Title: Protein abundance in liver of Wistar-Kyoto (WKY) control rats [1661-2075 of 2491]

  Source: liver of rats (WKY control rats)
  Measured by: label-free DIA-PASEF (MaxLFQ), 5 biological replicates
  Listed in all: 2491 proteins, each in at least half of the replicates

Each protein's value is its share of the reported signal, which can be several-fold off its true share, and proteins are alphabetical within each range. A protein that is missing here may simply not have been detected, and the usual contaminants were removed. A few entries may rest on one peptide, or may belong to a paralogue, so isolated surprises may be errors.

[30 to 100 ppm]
  Aacs, Acetoacetyl-CoA synthetase
  Aarsd1, Alanyl-tRNA editing protein Aarsd1
  Abcb1, ATP-dependent translocase ABCB1
  Abcb4, Phosphatidylcholine translocator ABCB4
  Abhd5, 1-acylglycerol-3-phosphate O-acyltransferase ABHD5
  Abi1, Abl interactor 1
  Acaa1b, 3-ketoacyl-CoA thiolase B, peroxisomal
  Acbd3, Golgi resident protein GCP60
  Acbd4, Acyl-CoA-binding domain-containing protein 4
  Acsm2, Acyl-coenzyme A synthetase ACSM2, mitochondrial
  Acsm3, Acyl-coenzyme A synthetase ACSM3, mitochondrial
  Ada, Adenosine deaminase
  Adap2, Arf-GAP with dual PH domain-containing protein 2
  Adgrl2, Adhesion G protein-coupled receptor L2
  Afdn, Afadin
  Ahcyl1, S-adenosylhomocysteine hydrolase-like protein 1
  Ahr, Aryl hydrocarbon receptor
  Ak1, Adenylate kinase isoenzyme 1
  Akap8, A-kinase anchor protein 8
  Aldoc, Fructose-bisphosphate aldolase C
  Ampd2, AMP deaminase 2
  Aoc3, Amine oxidase [copper-containing] 3
  Apoa5, Apolipoprotein A-V
  Apom, Apolipoprotein M
  Appl2, DCC-interacting protein 13-beta
  Aqp1, Aquaporin-1
  Araf, Serine/threonine-protein kinase A-Raf
  Arfgap3, ADP-ribosylation factor GTPase-activating protein 3
  Arfip1, Arfaptin-1
  Armc10, Armadillo repeat-containing protein 10
  Armt1, Damage-control phosphatase ARMT1
  Arsb, Arylsulfatase B
  Aspa, Aspartoacylase
  Atp6v0a1, V-type proton ATPase 116 kDa subunit a 1
  B1WC88, UPF0729 protein C18orf32 homolog
  Bag1, BAG family molecular chaperone regulator 1
  Bag6, Large proline-rich protein BAG6
  Bco1, Beta,beta-carotene 15,15'-dioxygenase
  Bloc1s5, Biogenesis of lysosome-related organelles complex 1 subunit 5
  Bloc1s6, Biogenesis of lysosome-related organelles complex 1 subunit 6
  C4bpa, C4b-binding protein alpha chain
  C5, Complement C5
  C8b, Complement component C8 beta chain
  Ca5a, Carbonic anhydrase 5A, mitochondrial
  Casc3, Protein CASC3
  Casp6, Caspase-6
  Cav1, Caveolin-1
  Cblb, E3 ubiquitin-protein ligase CBL-B
  Cbr4, 3-oxoacyl-[acyl-carrier-protein] reductase
  Ccdc43, Coiled-coil domain-containing protein 43
  Ccs, Copper chaperone for superoxide dismutase
  Cd14, Monocyte differentiation antigen CD14
  Cd38, ADP-ribosyl cyclase/cyclic ADP-ribose hydrolase 1
  Cd48, CD48 antigen
  Cd81, CD81 antigen
  Cdc5l, Cell division cycle 5-like protein
  Cdk5rap3, CDK5 regulatory subunit-associated protein 3
  Chchd6, MICOS complex subunit Mic25
  Chp1, Calcineurin B homologous protein 1
  Cirbp, Cold-inducible RNA-binding protein
  Cldn3, Claudin-3
  Clic1, Chloride intracellular channel protein 1
  Clip1, CAP-Gly domain-containing linker protein 1
  Clns1a, Methylosome subunit pICln
  Cnp, 2',3'-cyclic-nucleotide 3'-phosphodiesterase
  Cobl, Protein cordon-bleu
  Coro1a, Coronin-1A
  Coro7, Coronin-7
  Crk, Adapter molecule crk
  Csde1, Cold shock domain-containing protein E1
  Csnk2b, Casein kinase II subunit beta
  Ctbs, Di-N-acetylchitobiase
  Ctcf, Transcriptional repressor CTCF
  Cul5, Cullin-5
  Cwc15, Spliceosome-associated protein CWC15 homolog
  Cybc1, Cytochrome b-245 chaperone 1
  Cyp2b2, Cytochrome P450 2B2
  Cyp2c12, Cytochrome P450 2C12, female-specific
  Cyp4b1, Cytochrome P450 4B1
  Czib, CXXC motif containing zinc binding protein
  Dab2, Disabled homolog 2
  Ddah2, Putative hydrolase DDAH2
  Ddx21, Nucleolar RNA helicase 2
  Ddx46, Probable ATP-dependent RNA helicase DDX46
  Deaf1, Deformed epidermal autoregulatory factor 1 homolog
  Dkc1, H/ACA ribonucleoprotein complex subunit DKC1
  Dlg1, Disks large homolog 1
  Dnajc5, DnaJ homolog subfamily C member 5
  Dnajc8, DnaJ homolog subfamily C member 8
  Dnase2, Deoxyribonuclease-2-alpha
  Drap1, Dr1-associated corepressor
  Dync1i2, Cytoplasmic dynein 1 intermediate chain 2
  Dynll1, Dynein light chain 1, cytoplasmic
  Ece1, Endothelin-converting enzyme 1
  Ecsit, Evolutionarily conserved signaling intermediate in Toll pathway, mitochondrial
  Eif1ad, Probable RNA-binding protein EIF1AD
  Eif2b2, Translation initiation factor eIF2B subunit beta
  Eif2b4, Translation initiation factor eIF2B subunit delta
  Eif4ebp1, Eukaryotic translation initiation factor 4E-binding protein 1
  Elac2, Zinc phosphodiesterase ELAC protein 2
  Elmo3, Engulfment and cell motility protein 3
  Eloa, Elongin-A
  Elovl5, Very long chain fatty acid elongase 5
  Emc10, ER membrane protein complex subunit 10
  Emc2, ER membrane protein complex subunit 2
  Emc3, ER membrane protein complex subunit 3
  Emc8, ER membrane protein complex subunit 8
  Eml2, Echinoderm microtubule-associated protein-like 2
  Enoph1, Enolase-phosphatase E1
  Epb41l5, Band 4.1-like protein 5
  Erlin2, Erlin-2
  Ero1a, ERO1-like protein alpha
  Esrp2, Epithelial splicing regulatory protein 2
  Etnk2, Ethanolamine kinase 2
  Ezr, Ezrin
  F10, Coagulation factor X
  F9, Coagulation factor IX
  Fabp7, Fatty acid-binding protein, brain
  Faf1, FAS-associated factor 1
  Fam107b, Protein FAM107B
  Fam98a, Protein FAM98A
  Farp1, FERM, ARHGEF and pleckstrin domain-containing protein 1
  Fbl, rRNA 2'-O-methyltransferase fibrillarin
  Fbxo7, F-box only protein 7
  Fcho2, F-BAR domain only protein 2
  Fhit, Bis(5'-adenosyl)-triphosphatase
  Fip1l1, Pre-mRNA 3'-end-processing factor FIP1
  Fmo4, Dimethylaniline monooxygenase [N-oxide-forming] 4
  Frmd8, FERM domain-containing protein 8
  G6pc1, Glucose-6-phosphatase catalytic subunit 1
  Gabarap, Gamma-aminobutyric acid receptor-associated protein
  Gabarapl1, Gamma-aminobutyric acid receptor-associated protein-like 1
  Gadd45gip1, Large ribosomal subunit protein mL64
  Galk2, N-acetylgalactosamine kinase
  Gatc, Glutamyl-tRNA(Gln) amidotransferase subunit C, mitochondrial
  Gbp2, Guanylate-binding protein 2
  Gfpt1, Glutamine--fructose-6-phosphate aminotransferase [isomerizing] 1
  Ggact, Gamma-glutamylaminecyclotransferase
  Gipc1, PDZ domain-containing protein GIPC1
  Glg1, Golgi apparatus protein 1
  Glyr1, Cytokine-like nuclear factor N-PAC
  Gmps, GMP synthase [glutamine-hydrolyzing]
  Gnpat, Dihydroxyacetone phosphate acyltransferase
  Golga2, Golgin subfamily A member 2
  Golga4, Golgin subfamily A member 4
  Gpnmb, Transmembrane glycoprotein NMB
  Gpx3, Glutathione peroxidase 3
  Grb2, Growth factor receptor-bound protein 2
  Gsk3b, Glycogen synthase kinase-3 beta
  Gsn, Gelsolin
  Gtf2a1, Transcription initiation factor IIA subunit 1
  Gtpbp3, 5-taurinomethyluridine-[tRNA] synthase subunit GTPB3, mitochondrial
  Gucy1a1, Guanylate cyclase soluble subunit alpha-1
  Habp4, Intracellular hyaluronan-binding protein 4
  Hcfc1, Host cell factor 1
  Hdgfl2, Hepatoma-derived growth factor-related protein 2
  Herc4, Probable E3 ubiquitin-protein ligase HERC4
  Hexa, Beta-hexosaminidase subunit alpha
  Hint3, Adenosine 5'-monophosphoramidase HINT3
  Hnf1a, Hepatocyte nuclear factor 1-alpha
  Hsd3b1, 3 beta-hydroxysteroid dehydrogenase/Delta 5-->4-isomerase type 1
  Hspa2, Heat shock-related 70 kDa protein 2
  Hspb8, Heat shock protein beta-8
  Ido2, Indoleamine 2,3-dioxygenase 2
  Igfals, Insulin-like growth factor-binding protein complex acid labile subunit
  Impa1, Inositol monophosphatase 1
  Isy1, Pre-mRNA-splicing factor ISY1 homolog
  Itm2b, Integral membrane protein 2B
  Itpr2, Inositol 1,4,5-trisphosphate-gated calcium channel ITPR2
  Jpt2, Jupiter microtubule associated homolog 2
  Kif1b, Kinesin-like protein KIF1B
  Kif1c, Kinesin-like protein KIF1C
  Klc4, Kinesin light chain 4
  Kti12, Protein KTI12 homolog
  Lamtor1, Ragulator complex protein LAMTOR1
  Lancl1, Glutathione S-transferase LANCL1
  Lcmt1, Leucine carboxyl methyltransferase 1
  Lgals3, Galectin-3
  Lgals3bp, Galectin-3-binding protein
  Lgals5, Galectin-5
  Lgals8, Galectin-8
  Lin7c, Protein lin-7 homolog C
  Lmf2, Lipase maturation factor 2
  Lrat, Lecithin retinol acyltransferase
  Lsamp, Limbic system-associated membrane protein
  Magmas-ps1, Mitochondrial import inner membrane translocase subunit TIM16
  Man2c1, Alpha-mannosidase 2C1
  Manba, Beta-mannosidase
  Map2k1, Dual specificity mitogen-activated protein kinase kinase 1
  Mapre1, Microtubule-associated protein RP/EB family member 1
  Mapre2, Microtubule-associated protein RP/EB family member 2
  Mat2a, S-adenosylmethionine synthase isoform type-2
  Mb, Myoglobin
  Mcrip1, Mapk-regulated corepressor-interacting protein 1
  Mea1, Male-enhanced antigen 1
  Mid1ip1, Mid1-interacting protein 1
  Mrpl10, Large ribosomal subunit protein uL10m
  Mrpl16, Large ribosomal subunit protein uL16m
  Mrpl17, Large ribosomal subunit protein bL17m
  Mrpl37, Large ribosomal subunit protein mL37
  Mrpl41, Large ribosomal subunit protein mL41
  Mrpl46, Large ribosomal subunit protein mL46
  Mrrf, Ribosome-recycling factor, mitochondrial
  Msrb1, Methionine-R-sulfoxide reductase B1
  Mtr, Methionine synthase
  Mtus1, Microtubule-associated tumor suppressor 1 homolog
  Mvk, Mevalonate kinase
  Myl2, Myosin regulatory light chain 2, ventricular/cardiac muscle isoform
  Myl9, Myosin regulatory light polypeptide 9
  Myo18a, Unconventional myosin-XVIIIa
  Myo1d, Unconventional myosin-Id
  Nae1, NEDD8-activating enzyme E1 regulatory subunit
  Nanp, N-acylneuraminate-9-phosphatase
  Nasp, Nuclear autoantigenic sperm protein
  Ncln, BOS complex subunit NCLN
  Ncstn, Nicastrin
  Ndufaf4, NADH dehydrogenase [ubiquinone] 1 alpha subcomplex assembly factor 4
  Ndufb1, NADH dehydrogenase [ubiquinone] 1 beta subcomplex subunit 1
  Necap2, Adaptin ear-binding coat-associated protein 2
  Nf2, Merlin
  Nfkbib, NF-kappa-B inhibitor beta
  Ngef, Ephexin-1
  Nol3, Nucleolar protein 3
  Nop58, Nucleolar protein 58
  Npl, N-acetylneuraminate lyase
  Nptn, Neuroplastin
  Nsf, Vesicle-fusing ATPase
  Nubp1, Cytosolic Fe-S cluster assembly factor NUBP1
  Nudcd2, NudC domain-containing protein 2
  Nudt2, Bis(5'-nucleosyl)-tetraphosphatase [asymmetrical]
  Nudt21, Cleavage and polyadenylation specificity factor subunit 5
  Nudt9, ADP-ribose pyrophosphatase, mitochondrial
  Nup62, Nuclear pore glycoprotein p62
  Nup93, Nuclear pore complex protein Nup93
  Nxpe4, NXPE family member 4
  Optn, Optineurin
  Orc4, Origin recognition complex subunit 4
  Osbpl1a, Oxysterol-binding protein-related protein 1
  Osgep, tRNA N6-adenosine threonylcarbamoyltransferase
  Oxr1, Oxidation resistance protein 1
  P01836, Ig kappa chain C region, A allele
  P21794, Hormone-induced protein 70 kDa
  Pacsin2, Protein kinase C and casein kinase substrate in neurons 2 protein
  Pcna, Proliferating cell nuclear antigen
  Pde12, 2',5'-phosphodiesterase 12
  Pex3, Peroxisomal biogenesis factor 3
  Pex6, Peroxisomal ATPase PEX6
  Pgp, Glycerol-3-phosphate phosphatase
  Phka1, Phosphorylase b kinase regulatory subunit alpha, skeletal muscle isoform
  Phkg2, Phosphorylase b kinase gamma catalytic chain, liver/testis isoform
  Pik3r1, Phosphatidylinositol 3-kinase regulatory subunit alpha
  Pja2, E3 ubiquitin-protein ligase Praja-2
  Plod3, Multifunctional procollagen lysine hydroxylase and glycosyltransferase LH3
  Plp2, Proteolipid protein 2
  Pnpla8, Calcium-independent phospholipase A2-gamma
  Podxl, Podocalyxin
  Ppdpf, Pancreatic progenitor cell differentiation and proliferation factor
  Ppm1f, Protein phosphatase 1F
  Ppm1g, Protein phosphatase 1G
  Ppp1r11, E3 ubiquitin-protein ligase PPP1R11
  Ppp1r12a, Protein phosphatase 1 regulatory subunit 12A
  Ppp1r7, Protein phosphatase 1 regulatory subunit 7
  Ppp2r2a, Serine/threonine-protein phosphatase 2A 55 kDa regulatory subunit B alpha isoform
  Ppp5c, Serine/threonine-protein phosphatase 5
  Ppp6c, Serine/threonine-protein phosphatase 6 catalytic subunit
  Prkaca, cAMP-dependent protein kinase catalytic subunit alpha
  Prkra, Interferon-inducible double-stranded RNA-dependent protein kinase activator A
  Prpf19, Pre-mRNA-processing factor 19
  Prune1, Exopolyphosphatase PRUNE1
  Prxl2b, Prostamide/prostaglandin F synthase
  Psip1, PC4 and SFRS1-interacting protein
  Psmb5, Proteasome subunit beta type-5
  Ptgs1, Prostaglandin G/H synthase 1
  Ptpn23, Tyrosine-protein phosphatase non-receptor type 23
  Pts, 6-pyruvoyl tetrahydrobiopterin synthase
  Puf60, Poly(U)-binding-splicing factor PUF60
  Rab35, Ras-related protein Rab-35
  Rab8b, Ras-related protein Rab-8B
  Rabep2, Rab GTPase-binding effector protein 2
  Rai14, Ankycorbin
  Rbm42, RNA-binding protein 42
  Rbm47, RNA-binding protein 47
  Rbmxrtl, RNA-binding motif protein, X chromosome retrogene-like
  Rcn2, Reticulocalbin-2
  Rcn3, Reticulocalbin-3
  Rdh10, Retinol dehydrogenase 10
  Reep5, Receptor expression-enhancing protein 5
  Retreg1, Reticulophagy regulator 1
  Rhot2, Mitochondrial Rho GTPase 2
  Rilpl1, RILP-like protein 1
  Rnf114, E3 ubiquitin-protein ligase RNF114
  Rnf181, E3 ubiquitin-protein ligase RNF181
  Rnmt, mRNA cap guanine-N(7) methyltransferase
  Rpl37a, Large ribosomal subunit protein eL43
  Rras, Ras-related protein R-Ras
  Rtn4, Reticulon-4
  Rufy3, Protein RUFY3
  Rusf1, RUS family member 1
  Rwdd1, RWD domain-containing protein 1
  Rxra, Retinoic acid receptor RXR-alpha
  S100a1, Protein S100-A1
  S100a10, Protein S100-A10
  S100g, Protein S100-G
  Sae1, SUMO-activating enzyme subunit 1
  Scaf4, SR-related and CTD-associated factor 4
  Scd1, Acyl-CoA desaturase 1
  Scgb2a2, Secretoglobin family 2A member 2
  Sdc2, Syndecan-2
  Sdc4, Syndecan-4
  Sel1l, Protein sel-1 homolog 1
  Selenop, Selenoprotein P
  Septin4, Septin-4
  Serpina10, Protein Z-dependent protease inhibitor
  Serpina3m, Serine protease inhibitor A3M
  Serping1, Plasma protease C1 inhibitor
  Sfr1, Swi5-dependent recombination DNA repair protein 1 homolog
  Sfxn5, Sideroflexin-5
  Sh3gl1, Endophilin-A2
  Sh3glb1, Endophilin-B1
  Siae, Sialate O-acetylesterase
  Sigirr, Single Ig IL-1-related receptor
  Sirpa, Tyrosine-protein phosphatase non-receptor type substrate 1
  Sirt2, NAD-dependent protein deacetylase sirtuin-2
  Sirt5, NAD-dependent protein deacylase sirtuin-5, mitochondrial
  Skic8, Superkiller complex protein 8
  Slc12a3, Solute carrier family 12 member 3
  Slc22a1, Solute carrier family 22 member 1
  Slc27a1, Long-chain fatty acid transport protein 1
  Slc30a1, Proton-coupled zinc antiporter SLC30A1
  Slc31a1, High affinity copper uptake protein 1
  Slc33a1, Acetyl-coenzyme A transporter 1
  Slc35a3, UDP-N-acetylglucosamine transporter
  Slc39a4, Zinc transporter ZIP4
  Slco2b1, Solute carrier organic anion transporter family member 2B1
  Smim20, Small integral membrane protein 20
  Smndc1, Survival of motor neuron-related-splicing factor 30
  Smpdl3a, Cyclic GMP-AMP phosphodiesterase SMPDL3A
  Smu1, WD40 repeat-containing protein SMU1
  Snrpb, Small nuclear ribonucleoprotein-associated protein B
  Spg7, Mitochondrial inner membrane m-AAA protease component paraplegin
  Sqstm1, Sequestosome-1
  Sra1, Steroid receptor RNA activator 1
  Srgn, Serglycin
  Srsf9, Serine/arginine-rich splicing factor 9
  St6gal1, Beta-galactoside alpha-2,6-sialyltransferase 1
  Stat3, Signal transducer and activator of transcription 3
  Stat5b, Signal transducer and activator of transcription 5B
  Stk24, Serine/threonine-protein kinase 24
  Stmn1, Stathmin
  Strap, Serine-threonine kinase receptor-associated protein
  Stx17, Syntaxin-17
  Stx4, Syntaxin-4
  Sugt1, Protein SGT1 homolog
  Sumo2, Small ubiquitin-related modifier 2
  Synpo, Synaptopodin
  Szrd1, SUZ RNA-binding domain-containing
  Taco1, Translational activator of cytochrome c oxidase 1
  Tagln, Transgelin
  Tap2, Antigen peptide transporter 2
  Tars2, Threonine--tRNA ligase, mitochondrial
  Tbrg4, FAST kinase domain-containing protein 4
  Tfrc, Transferrin receptor protein 1
  Tgfb1i1, Transforming growth factor beta-1-induced transcript 1 protein
  Thop1, Thimet oligopeptidase
  Thrap3, Thyroid hormone receptor-associated protein 3
  Timm9, Mitochondrial import inner membrane translocase subunit Tim9
  Timmdc1, Complex I assembly factor TIMMDC1, mitochondrial
  Tinagl1, Tubulointerstitial nephritis antigen-like
  Tjp1, Tight junction protein ZO-1
  Tm6sf2, Transmembrane 6 superfamily member 2
  Tmem30a, Cell cycle control protein 50A
  Tmem97, Sigma intracellular receptor 2
  Tmlhe, Trimethyllysine dioxygenase, mitochondrial
  Tmx2, Thioredoxin-related transmembrane protein 2
  Tomm40, Mitochondrial import receptor subunit TOM40 homolog
  Tor1a, Torsin-1A
  Tpp1, Tripeptidyl-peptidase 1
  Tpst1, Protein-tyrosine sulfotransferase 1
  Tra2b, Transformer-2 protein homolog beta
  Tram1, Translocating chain-associated membrane protein 1
  Tsfm, Elongation factor Ts, mitochondrial
  Tsnax, Translin-associated protein X
  Tuba8, Tubulin alpha-8 chain
  Twf1, Twinfilin-1
  Ube2l6, Ubiquitin/ISG15-conjugating enzyme E2 L6
  Uqcc2, Ubiquinol-cytochrome-c reductase complex assembly factor 2
  Usp7, Ubiquitin carboxyl-terminal hydrolase 7
  Vamp2, Vesicle-associated membrane protein 2
  Vamp5, Vesicle-associated membrane protein 5
  Vhl, von Hippel-Lindau disease tumor suppressor
  Vps25, Vacuolar protein-sorting-associated protein 25
  Vps28, Vacuolar protein sorting-associated protein 28 homolog
  Vps33a, Vacuolar protein sorting-associated protein 33A
  Wasl, Actin nucleation-promoting factor WASL
  Wbp2, WW domain-binding protein 2
  Wdr81, WD repeat-containing protein 81
  Wnk1, Serine/threonine-protein kinase WNK1
  Xpnpep3, Xaa-Pro aminopeptidase 3
  Yap1, Transcriptional coactivator YAP1
  Yipf2, Protein YIPF2
  Yipf3, Protein YIPF3
  Yipf5, Protein YIPF5
  Yme1l1, ATP-dependent zinc metalloprotease YME1L1
  Ywhah, 14-3-3 protein eta
  Zfr, Zinc finger RNA-binding protein
  Zw10, Centromere/kinetochore protein zw10 homolog

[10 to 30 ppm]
  Ago2, Protein argonaute-2
  Alkbh5, RNA demethylase ALKBH5
  Emd, Emerin
  F12, Coagulation factor XII
  Gtpbp1, GTP-binding protein 1
  Hp1bp3, Heterochromatin protein 1-binding protein 3
  Irf2bpl, Probable E3 ubiquitin-protein ligase IRF2BPL
  Ptprf, Receptor-type tyrosine-protein phosphatase F
  Vps52, Vacuolar protein sorting-associated protein 52 homolog